Title: Farnesyl pyrophosphate synthase 2 (FPS2) in Arabidopsis thaliana

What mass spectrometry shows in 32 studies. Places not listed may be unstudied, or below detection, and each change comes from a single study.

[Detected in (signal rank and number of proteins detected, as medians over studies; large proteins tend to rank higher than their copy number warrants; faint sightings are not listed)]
- cell suspension culture — no. 770 of 4800 (1 study)
- root — no. 1500 of 6600 (5 studies, 350 to 2100)
- seed — no. 2000 of 7800 (1 study)
- rosette — no. 1600 of 4600 (2 studies, 1300 to 1900)
- dry seed — no. 1400 of 2800 (1 study)
- shoot — no. 1900 of 5200 (4 studies, 510 to 2600)
- leaf — no. 1600 of 3000 (2 studies, 1200 to 2000)
- cultured cells — no. 1800 of 3500 (3 studies, 910 to 1800)
- leaf epidermis — no. 1800 of 3700 (1 study)
- seedling — no. 2200 of 5000 (9 studies, middle half 1700 to 2800)
- whole plant — no. 2300 of 4900 (3 studies, 900 to 4100)
- leaf epidermis (Arabidopsis thaliana with Fusarium graminearum) — no. 2300 of 3600 (1 study)
- mature pollen — no. 2500 of 3700 (1 study)

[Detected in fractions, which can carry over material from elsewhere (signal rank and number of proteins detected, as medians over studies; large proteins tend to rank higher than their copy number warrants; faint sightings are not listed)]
- cell suspension culture, soluble fraction — no. 900 of 6000 (1 study)
- hypocotyl, cytosol — no. 800 of 2900 (1 study)

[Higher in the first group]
- Cvi-0 vs Col-0, imbibed seeds, monosomal fraction — seeds of Arabidopsis thaliana accession Cvi-0 vs seeds of Arabidopsis thaliana accession Col-0 — 2.8x (n=3)
- Cvi-0 vs Col-0, imbibed seeds, polysomal fraction — seeds of Arabidopsis thaliana accession Cvi-0 vs seeds of Arabidopsis thaliana accession Col-0 — 2.2x (n=3)